**Proteome of whole adult Schistosoma mansoni worms taken from male–female pairs (rows 1–215 of 1294)**

Schistosoma mansoni is a blood fluke that causes intestinal schistosomiasis. Adult worms live as male–female pairs in the portal veins of their mammalian host. Here, adult worms were recovered from experimentally infected mice seven weeks after infection, briefly kept in culture, and homogenized whole, tegument included, so that the entire body's protein content was measured. The tegument is the syncytial surface layer that faces the host bloodstream.

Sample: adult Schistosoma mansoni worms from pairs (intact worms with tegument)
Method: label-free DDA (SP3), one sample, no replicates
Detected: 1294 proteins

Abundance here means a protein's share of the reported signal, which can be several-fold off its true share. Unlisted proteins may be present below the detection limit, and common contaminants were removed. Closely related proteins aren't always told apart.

| rank | gene name | name | matched species | abundance (%) |
| --- | --- | --- | --- | --- |
| 1 | Smp_050390 | Aldehyde dehydrogenase,putative | Schistosoma mansoni | 6.7 |
| 2 | Smp_161920 | Putative actin | Schistosoma mansoni | 4 |
| 3 | Smp_024110 | Phosphopyruvate hydratase | Schistosoma mansoni | 3.9 |
| 4 | Smp_056970.1 | Glyceraldehyde-3-phosphate dehydrogenase | Schistosoma mansoni | 3.6 |
| 5 | Smp_085540.6 | Myosin heavy chain, putative | Schistosoma mansoni | 2.6 |
| 6 | Smp_059790.2 | Transketolase | Schistosoma mansoni | 2.2 |
| 7 | Smp_143840 | Alpha-1,4 glucan phosphorylase | Schistosoma mansoni | 2.2 |
| 8 | Smp_042160.2 | Fructose-bisphosphate aldolase | Schistosoma mansoni | 2.1 |
| 9 | Smp_194770 | Taurocyamine kinase | Schistosoma mansoni | 1.8 |
| 10 | Smp_044010.2 | Putative tropomyosin | Schistosoma mansoni | 1.7 |
| 11 | Smp_031770.4 | Putative tropomyosin | Schistosoma mansoni | 1.6 |
| 12 | Smp_008545 | Heat shock protein HSP60, putative | Schistosoma mansoni | 1.6 |
| 13 | Smp_021920.1 | Putative paramyosin | Schistosoma mansoni | 1.5 |
| 14 | Smp_095360.1 | Fatty acid binding protein | Schistosoma mansoni | 1.4 |
| 15 | Smp_040130 | Peptidyl-prolyl cis-trans isomerase | Schistosoma mansoni | 1.3 |
| 16 | Smp_154010 | Uncharacterized protein | Schistosoma mansoni | 1.1 |
| 17 | Smp_006740 | Putative major vault protein | Schistosoma mansoni | 1.1 |
| 18 | Smp_003990 | Triosephosphate isomerase | Schistosoma mansoni | 1 |
| 19 | Smp_038960 | L-lactate dehydrogenase | Schistosoma mansoni | 1 |
| 20 | Smp_106930 | Putative heat shock protein 70 | Schistosoma mansoni | 1 |
| 21 | Smp_022400 | Glucose-6-phosphate isomerase | Schistosoma mansoni | 0.92 |
| 22 | Smp_000100 | Filamin | Schistosoma mansoni | 0.92 |
| 23 | Smp_126240 | Titin, putative | Schistosoma mansoni | 0.85 |
| 24 | Smp_002880.1 | ATP synthase subunit alpha | Schistosoma mansoni | 0.77 |
| 25 | Smp_204770 | Citrate synthase | Schistosoma mansoni | 0.75 |
| 26 | Smp_030000 | Leucine aminopeptidase (M17 family) | Schistosoma mansoni | 0.74 |
| 27 | Smp_059980 | Arginase | Schistosoma mansoni | 0.68 |
| 28 | H4c1 | Histone H4 | Mus musculus | 0.67 |
| 29 | Smp_187370 | Phosphoglycerate kinase | Schistosoma mansoni | 0.67 |
| 30 | Sm | Putative tegumental protein Sm 20.8 | Schistosoma mansoni | 0.63 |
| 31 | Smp_030370 | Calreticulin autoantigen homolog,putative | Schistosoma mansoni | 0.62 |
| 32 | Smp_079270 | Crp-related | Schistosoma mansoni | 0.62 |
| 33 | Smp_008490 | Glycogenin-related | Schistosoma mansoni | 0.57 |
| 34 | Smp_018890 | Phosphoglycerate kinase | Schistosoma mansoni | 0.57 |
| 35 | Smp_087250 | Putative crp1/csrp1/crip1 | Schistosoma mansoni | 0.55 |
| 36 | Smp_086330.1 | Transgelin | Schistosoma mansoni | 0.55 |
| 37 | Smp_093820 | Glutamate dehydrogenase | Schistosoma mansoni | 0.55 |
| 38 | Smp_092750 | Nucleoside diphosphate kinase | Schistosoma mansoni | 0.54 |
| 39 | Smp_005880 | Putative phosphoenolpyruvate carboxykinase | Schistosoma mansoni | 0.51 |
| 40 | Smp_196570 | Putative spectrin beta chain, brain 4 (Spectrin, non-erythroid beta chain 4) (Beta-V spectrin) (BSPECV) | Schistosoma mansoni | 0.48 |
| 41 | Smp_096760 | 2,3-bisphosphoglycerate-dependent phosphoglycerate mutase | Schistosoma mansoni | 0.48 |
| 42 | Smp_038100 | ATP synthase subunit beta | Schistosoma mansoni | 0.48 |
| 43 | Smp_157380 | Uncharacterized protein | Schistosoma mansoni | 0.46 |
| 44 | Smp_043670.1 | ATP-dependent 6-phosphofructokinase | Schistosoma mansoni | 0.45 |
| 45 | Smp_159900.1 | Lamin, putative | Schistosoma mansoni | 0.45 |
| 46 | Smp_063090 | Aconitate hydratase | Schistosoma mansoni | 0.44 |
| 47 | Smp_017730 | 200-kDa GPI-anchored surface glycoprotein | Schistosoma mansoni | 0.43 |
| 48 | Smp_047370 | Malate dehydrogenase | Schistosoma mansoni | 0.4 |
| 49 | Smp_102070 | Glutathione S-transferase class-mu 26 kDa isozyme | Schistosoma mansoni | 0.38 |
| 50 | Smp_083870 | PwLAP aminopeptidase (M17 family) | Schistosoma mansoni | 0.38 |
| 51 | GSM70 | Major tegumental antigen SM15 | Schistosoma mansoni | 0.37 |
| 52 | Smp_019010 | Dipeptidyl peptidase 3 | Schistosoma mansoni | 0.35 |
| 53 | Smp_029500 | Thimet oligopeptidase (M03 family) | Schistosoma mansoni | 0.35 |
| 54 | Smp_045220 | Putative myosin light chain 1 | Schistosoma mansoni | 0.34 |
| 55 | Smp_082030 | Family C56 non-peptidase homologue (C56 family) | Schistosoma mansoni | 0.32 |
| 56 | Smp_067060 | Cathepsin B-like peptidase (C01 family) | Schistosoma mansoni | 0.32 |
| 57 | Smp_035270.2 | Malate dehydrogenase | Schistosoma mansoni | 0.31 |
| 58 | Smp_048560 | Putative four and A half lim domains | Schistosoma mansoni | 0.31 |
| 59 | A12 | Tegument antigen | Schistosoma mansoni | 0.29 |
| 60 | Smp_091010 | Putative glyoxalase II (Hydroxyacylglutathione hydrolase) | Schistosoma mansoni | 0.29 |
| 61 | Smp_046600 | Putative actin-1 | Schistosoma mansoni | 0.29 |
| 62 | Smp_105020 | Putative titin | Schistosoma mansoni | 0.28 |
| 63 | Smp_029390 | ATP synthase subunit beta vacuolar,putative | Schistosoma mansoni | 0.27 |
| 64 | Smp_032580.2 | Proteasome subunit alpha type | Schistosoma mansoni | 0.27 |
| 65 | Smp_170730 | Proteasome endopeptidase complex | Schistosoma mansoni | 0.27 |
| 66 | Smp_210890 | Putative inorganic pyrophosphatase | Schistosoma mansoni | 0.26 |
| 67 | Smp_012810 | Putative four and A half lim domains | Schistosoma mansoni | 0.26 |
| 68 | Smp_028440.1 | Adenosylhomocysteinase | Schistosoma mansoni | 0.26 |
| 69 | Smp_147050 | Putative atp synthase alpha subunit vacuolar | Schistosoma mansoni | 0.25 |
| 70 | H2bu2/H2bc26 | H2B.U histone 2 | Mus musculus | 0.25 |
| 71 | PFN1 | Putative profilin splice variant 4 | Schistosoma mansoni | 0.25 |
| 72 | Cys | Cystatin B, putative | Schistosoma mansoni | 0.25 |
| 73 | Smp_143470.2 | Spectrin beta chain | Schistosoma mansoni | 0.25 |
| 74 | Smp_053220.2 | Aldo-keto reductase, putative | Schistosoma mansoni | 0.24 |
| 75 | Smp_049550 | Putative heat shock protein 70 (Hsp70) | Schistosoma mansoni | 0.24 |
| 76 | GST28 | Glutathione S-transferase class-mu 28 kDa isozyme | Schistosoma mansoni | 0.24 |
| 77 | Smp_128380 | Putative glutamate synthase | Schistosoma mansoni | 0.23 |
| 78 | Smp_072330.1 | Putative heat shock protein | Schistosoma mansoni | 0.23 |
| 79 | Smp_070600 | Transaldolase | Schistosoma mansoni | 0.23 |
| 80 | Smp_008070 | Thioredoxin | Schistosoma mansoni | 0.23 |
| 81 | Smp_005350 | Calcium-binding protein, putative | Schistosoma mansoni | 0.23 |
| 82 | Smp_046740 | Dihydrolipoyl dehydrogenase | Schistosoma mansoni | 0.23 |
| 83 | Smp_099870 | Elongation factor 1-alpha | Schistosoma mansoni | 0.23 |
| 84 | Smp_047650 | Ferritin | Schistosoma mansoni | 0.22 |
| 85 | Smp_073940 | WD-repeat protein, putative | Schistosoma mansoni | 0.22 |
| 86 | Smp_003230 | Sh3 domain grb2-like protein B1 (Endophilin B1) | Schistosoma mansoni | 0.22 |
| 87 | Smp_160560 | Uncharacterized protein | Schistosoma mansoni | 0.22 |
| 88 | Smp_090080 | Serpin, putative | Schistosoma mansoni | 0.21 |
| 89 | Smp_053940.1 | Putative heterogeneous nuclear ribonucleoprotein | Schistosoma mansoni | 0.21 |
| 90 | Smp_082240 | Histone H3 | Schistosoma mansoni | 0.21 |
| 91 | Smp_037230 | Fimbrin, putative | Schistosoma mansoni | 0.2 |
| 92 | Smp_166030 | Erythrocyte membrane protein, putative | Schistosoma mansoni | 0.2 |
| 93 | Smp_007760 | Putative alanine aminotransferase | Schistosoma mansoni | 0.2 |
| 94 | Smp_007640 | Uncharacterized protein | Schistosoma mansoni | 0.19 |
| 95 | Smp_156910.2 | Uncharacterized protein | Schistosoma mansoni | 0.19 |
| 96 | Smp_078690 | Calponin | Schistosoma mansoni | 0.19 |
| 97 | Smp_034840.3 | 14-3-3 epsilon | Schistosoma mansoni | 0.19 |
| 98 | Smp_201060 | Uncharacterized protein Smp_201060 | Schistosoma mansoni | 0.19 |
| 99 | Tuba3a/Tuba1a/Tuba1c/… | Tubulin alpha-3 chain | Mus musculus | 0.19 |
| 100 | Sm29 | Putative sm29 | Schistosoma mansoni | 0.19 |
| 101 | SM21.7 | Antigen Sm21.7 | Schistosoma mansoni | 0.19 |
| 102 | Smp_028670.1 | Putative carbonic anhydrase II (Carbonate dehydratase II) | Schistosoma mansoni | 0.19 |
| 103 | Smp_049250 | Putative heat shock protein-HSP20/alpha crystallin family | Schistosoma mansoni | 0.19 |
| 104 | Smp_034490 | Proteasome catalytic subunit 1 (T01 family) | Schistosoma mansoni | 0.18 |
| 105 | Smp_147680 | Putative ef hand containing protein | Schistosoma mansoni | 0.18 |
| 106 | Smp_033400 | Cytochrome c-like protein | Schistosoma mansoni | 0.18 |
| 107 | Smp_018250.1 | Putative troponin I | Schistosoma mansoni | 0.17 |
| 108 | Smp_009760 | 14-3-3 protein, putative | Schistosoma mansoni | 0.17 |
| 109 | Smp_097380 | Putative groes chaperonin | Schistosoma mansoni | 0.17 |
| 110 | Smp_130540 | Alanine aminotransferase, putative | Schistosoma mansoni | 0.17 |
| 111 | Smp_132670.1 | Myosin regulatory light chain, putative | Schistosoma mansoni | 0.17 |
| 112 | Smp_194910 | Saposin B-type domain-containing protein | Schistosoma mansoni | 0.17 |
| 113 | Smp_040790 | Peptidyl-prolyl cis-trans isomerase | Schistosoma mansoni | 0.16 |
| 114 | Smp_207080 | Proteasome endopeptidase complex | Schistosoma mansoni | 0.16 |
| 115 | Uba52/Rps27a/Ubb/… | Ubiquitin-ribosomal protein eL40 fusion protein | Mus musculus | 0.16 |
| 116 | Smp_143130.1 | Putative four and A half lim domains | Schistosoma mansoni | 0.16 |
| 117 | Smp_007650 | Uncharacterized protein | Schistosoma mansoni | 0.16 |
| 118 | Smp_000660 | Ornithine--oxo-acid transaminase | Schistosoma mansoni | 0.16 |
| 119 | Smp_157500 | Calpain (C02 family) | Schistosoma mansoni | 0.16 |
| 120 | Smp_019030 | Putative cathepsin C | Schistosoma mansoni | 0.16 |
| 121 | Tubb5/Tubb2b/Tubb2a | Tubulin beta-5 chain | Mus musculus | 0.16 |
| 122 | Smp_179810 | Troponin t, invertebrate, putative | Schistosoma mansoni | 0.16 |
| 123 | Smp_065610.1 | Pyruvate kinase | Schistosoma mansoni | 0.15 |
| 124 | Smp_064380 | Aspartate aminotransferase | Schistosoma mansoni | 0.15 |
| 125 | Smp_070930 | Proteasome subunit alpha type | Schistosoma mansoni | 0.15 |
| 126 | Smp_172590 | Carboxypeptidase | Schistosoma mansoni | 0.15 |
| 127 | Smp_126480 | Putative calponin/transgelin | Schistosoma mansoni | 0.14 |
| 128 | Smp_007550 | Leukotriene A4 hydrolase (M01 family) | Schistosoma mansoni | 0.14 |
| 129 | Smp_126540 | Uncharacterized protein | Schistosoma mansoni | 0.14 |
| 130 | Smp_076230 | Proteasome subunit alpha type | Schistosoma mansoni | 0.14 |
| 131 | Smp_042090.1 | Putative 60s ribosomal protein L10a | Schistosoma mansoni | 0.13 |
| 132 | Smp_085150 | Putative phosphoglucomutase | Schistosoma mansoni | 0.13 |
| 133 | Smp_070780 | UDP-glucose 4-epimerase | Schistosoma mansoni | 0.13 |
| 134 | Smp_049150 | Aspartate aminotransferase | Schistosoma mansoni | 0.13 |
| 135 | Smp_008660.1 | Putative gelsolin | Schistosoma mansoni | 0.13 |
| 136 | Smp_046060. |  | Schistosoma mansoni | 0.13 |
| 137 | Smp_061230 | Succinate dehydrogenase [ubiquinone] flavoprotein subunit, mitochondrial | Schistosoma mansoni | 0.13 |
| 138 | Smp_079920 | Pyruvate dehydrogenase E1 component subunit alpha | Schistosoma mansoni | 0.12 |
| 139 | Smp_176200.2 | Superoxide dismutase | Schistosoma mansoni | 0.12 |
| 140 | H2ac12/H2aj/H2ac20/… | Histone H2A type 1-H | Mus musculus | 0.12 |
| 141 | Smp_106130.2 | Putative heat shock protein 70 (Hsp70) | Schistosoma mansoni | 0.12 |
| 142 | Smp_136710.2 | Calcium-transporting ATPase | Schistosoma mansoni | 0.12 |
| 143 | Smp_087760 | Ferritin | Schistosoma mansoni | 0.12 |
| 144 | Smp_126020 | Pol-related | Schistosoma mansoni | 0.12 |
| 145 | Smp_144220 | Glycine amidinotransferase | Schistosoma mansoni | 0.12 |
| 146 | Smp_092280 | Proteasome endopeptidase complex | Schistosoma mansoni | 0.12 |
| 147 | Smp_073450 | Uncharacterized protein | Schistosoma mansoni | 0.11 |
| 148 | Smp_056760 | Protein disulfide-isomerase | Schistosoma mansoni | 0.11 |
| 149 | Smp_089670 | Putative macroglobulin/complement | Schistosoma mansoni | 0.11 |
| 150 | Smp_056440 | Superoxide dismutase | Schistosoma mansoni | 0.11 |
| 151 | Smp_079010 | Camp-dependent protein kinase type II-alpha regulatory subunit, putative | Schistosoma mansoni | 0.11 |
| 152 | Smp_025860 | Thymosin beta | Schistosoma mansoni | 0.11 |
| 153 | Smp_071610 | Family S28 unassigned peptidase (S28 family) | Schistosoma mansoni | 0.11 |
| 154 | Smp_141010 | Fer-1-related | Schistosoma mansoni | 0.11 |
| 155 | Smp_022960 | Putative aldehyde dehydrogenase | Schistosoma mansoni | 0.1 |
| 156 | Smp_075800 | Hemoglobinase (C13 family) | Schistosoma mansoni | 0.1 |
| 157 | Smp_094420 | Rab GDP dissociation inhibitor | Schistosoma mansoni | 0.1 |
| 158 | Smp_044970 | 2-oxoglutarate dehydrogenase | Schistosoma mansoni | 0.099 |
| 159 | Smp_139160 | SmCL2-like peptidase (C01 family) | Schistosoma mansoni | 0.098 |
| 160 | Smp_074500.2 | Proteasome subunit beta 2 (T01 family) | Schistosoma mansoni | 0.098 |
| 161 | Smp_030690 | Elongation factor 1-beta, putative | Schistosoma mansoni | 0.097 |
| 162 | Smp_056360.6 | Putative p30 dbc protein | Schistosoma mansoni | 0.097 |
| 163 | Smp_063530.1 | Ferritin | Schistosoma mansoni | 0.096 |
| 164 | Smp_121430.2 | Proteasome subunit beta type | Schistosoma mansoni | 0.095 |
| 165 | Smp_134440.2 | Putative malic enzyme | Schistosoma mansoni | 0.094 |
| 166 | Smp_049270 | Putative heat shock protein | Schistosoma mansoni | 0.093 |
| 167 | Smp_035560.2 | DUF3421 domain-containing protein | Schistosoma mansoni | 0.093 |
| 168 | Smp_164650 | Lupus la ribonucleoprotein, putative | Schistosoma mansoni | 0.092 |
| 169 | Smp_065060 | Putative aldehyde dehydrogenase | Schistosoma mansoni | 0.091 |
| 170 | Rad23 | DNA repair protein | Schistosoma mansoni | 0.091 |
| 171 | Smp_097800.2 | Y box binding protein, putative | Schistosoma mansoni | 0.09 |
| 172 | Smp_067890 | Proteasome subunit alpha type | Schistosoma mansoni | 0.09 |
| 173 | Smp_163610 | 26 Kd glutathione-S-transferase, Sm26, putative | Schistosoma mansoni | 0.088 |
| 174 | Smp_040680 | Putative cytoplasmic dynein light chain | Schistosoma mansoni | 0.088 |
| 175 | Smp_146950 | Uncharacterized protein | Schistosoma mansoni | 0.087 |
| 176 | Smp_056890.1 | Nitrilase-related | Schistosoma mansoni | 0.087 |
| 177 | Smp_074140 | Annexin | Schistosoma mansoni | 0.087 |
| 178 | Smp_056500 | Proteasome subunit beta | Schistosoma mansoni | 0.086 |
| 179 | Smp_079220 | Putative adp,ATP carrier protein | Schistosoma mansoni | 0.086 |
| 180 | Smp_208030 | Uncharacterized protein | Schistosoma mansoni | 0.086 |
| 181 | Smp_077720 | Putative annexin | Schistosoma mansoni | 0.085 |
| 182 | Smp_025800 | Proteasome subunit beta type | Schistosoma mansoni | 0.085 |
| 183 | Smp_047660 | Ferritin | Schistosoma mansoni | 0.082 |
| 184 | Smp_139240 | Peptidase C1 family | Schistosoma mansoni | 0.081 |
| 185 | Smp_020920.1 | Putative dnaj homolog subfamily B member 4 | Schistosoma mansoni | 0.081 |
| 186 | Smp_197860 | Putative gelsolin | Schistosoma mansoni | 0.08 |
| 187 | Smp_019630 | Aminoacylase (M20 family) | Schistosoma mansoni | 0.079 |
| 188 | Smp_048430 | Thioredoxin glutathione reductase | Schistosoma mansoni | 0.079 |
| 189 | Smp_066290 | Uncharacterized protein | Schistosoma mansoni | 0.079 |
| 190 | Smp_006560 | Rhodanese domain-containing protein | Schistosoma mansoni | 0.077 |
| 191 | Smp_104270 | Putative ectonucleotide pyrophosphatase/phosphodiesterase | Schistosoma mansoni | 0.076 |
| 192 | Smp_156590 | Filamin-related | Schistosoma mansoni | 0.076 |
| 193 | Smp_087860 | Phosphomannomutase | Schistosoma mansoni | 0.076 |
| 194 | Smp_019350 | Uncharacterized protein | Schistosoma mansoni | 0.075 |
| 195 | Smp_202970 | Uncharacterized protein Smp_202970 | Schistosoma mansoni | 0.074 |
| 196 | Smp_155060.1 | Set, putative | Schistosoma mansoni | 0.074 |
| 197 | Smp_059660 | Uncharacterized protein | Schistosoma mansoni | 0.073 |
| 198 | Smp_157980 | Uncharacterized protein | Schistosoma mansoni | 0.072 |
| 199 | Smp_035200.4 | Putative hsp40, subfamily A, members 1,2,4 | Schistosoma mansoni | 0.072 |
| 200 | Smp_033540 | Putative carbonyl reductase | Schistosoma mansoni | 0.071 |
| 201 | Smp_182770 | Uncharacterized protein | Schistosoma mansoni | 0.07 |
| 202 | Smp_079770.1 | Protein disulfide-isomerase | Schistosoma mansoni | 0.07 |
| 203 | Smp_073410 | Proteasome subunit beta type | Schistosoma mansoni | 0.069 |
| 204 | Smp_079290.3 | Putative rna binding motif protein 4,lark | Schistosoma mansoni | 0.068 |
| 205 | Smp_153310.1 | Cell polarity protein | Schistosoma mansoni | 0.068 |
| 206 | Smp_202690 | Uncharacterized protein Smp_202690 | Schistosoma mansoni | 0.067 |
| 207 | Smp_090800 | Xaa-Pro dipeptidase (M24 family) | Schistosoma mansoni | 0.067 |
| 208 | Smp_079230 | Peptidylprolyl isomerase | Schistosoma mansoni | 0.067 |
| 209 | TPx-2 | Peroxiredoxin, Prx2 | Schistosoma mansoni | 0.067 |
| 210 | Smp_170310 | Spectrin beta chain, brain 4 (Spectrin, non-erythroid beta chain 4) (Beta-V spectrin) (BSPECV),putative | Schistosoma mansoni | 0.067 |
| 211 | Smp_179300.1 | Putative cellular nucleic acid binding protein | Schistosoma mansoni | 0.066 |
| 212 | Smp_020070 | Uncharacterized protein | Schistosoma mansoni | 0.066 |
| 213 | Smp_035210 | Uncharacterized protein | Schistosoma mansoni | 0.066 |
| 214 | Smp_004780.2 | Peptidylprolyl isomerase | Schistosoma mansoni | 0.066 |
| 215 | Smp_091460 | Glutamine synthetase | Schistosoma mansoni | 0.065 |

Glycolytic enzymes are prominent near the top of the list, among them enolase (phosphopyruvate hydratase), glyceraldehyde-3-phosphate dehydrogenase, aldolase, triosephosphate isomerase and phosphoglycerate kinase. This fits the heavy reliance of adult schistosomes on glucose breakdown in the host blood. Muscle proteins such as paramyosin, tropomyosins and myosin heavy chain are also prominent, along with taurocyamine kinase, a phosphagen kinase typical of flatworms; because the worms came from mouse blood, a small number of host proteins may also be present.